**Sigma-like sequence protein 1, mitochondrial (SLS1), Saccharomyces cerevisiae**

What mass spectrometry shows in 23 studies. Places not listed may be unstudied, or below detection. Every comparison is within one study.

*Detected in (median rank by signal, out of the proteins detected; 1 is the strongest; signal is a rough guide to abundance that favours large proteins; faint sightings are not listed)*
cultured cells	#2500 of 3900 (19 studies, middle half 2200 to 2600)

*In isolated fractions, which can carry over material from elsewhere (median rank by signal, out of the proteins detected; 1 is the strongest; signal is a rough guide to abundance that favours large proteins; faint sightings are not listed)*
cultured cells, mitochondria	#370 of 1400 (3 studies, 150 to 1100)
cultured cells, chromatin	#740 of 4000 (1 study)
cultured cells, soluble fraction	#530 of 1800 (1 study)

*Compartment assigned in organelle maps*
mitochondrion	yeast cells

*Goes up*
42 °C for 30 min vs 25 °C, control strain [Saccharomyces cerevisiae anchor-away strain cells]: 2.1x (n=3)
oleate vs glucose as carbon source [whole cells of Saccharomyces cerevisiae strain BY4741]: 1.6x (n=4)

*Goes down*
Zeocin vs untreated, in wild-type cells [chromatin fraction of alpha-factor G1-arrested Saccharomyces cerevisiae cells]: 1.7x (n=3)